# 5576653 (40S ribosomal protein S23) in Aedes aegypti

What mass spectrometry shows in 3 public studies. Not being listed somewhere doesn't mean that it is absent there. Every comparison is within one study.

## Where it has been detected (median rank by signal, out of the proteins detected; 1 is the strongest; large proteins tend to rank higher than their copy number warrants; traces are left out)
Aag-2 cells; rank 160 of 1400 (1 study)
larva; rank 180 of 860 (1 study)
Aag-2 cells (Aedes aegypti with Chikungunya virus); rank 360 of 1300 (1 study)
embryo (Aedes aegypti with Wolbachia pipientis); rank 460 of 1000 (1 study)
testis (Aedes aegypti with Wolbachia pipientis); rank 1100 of 2400 (1 study)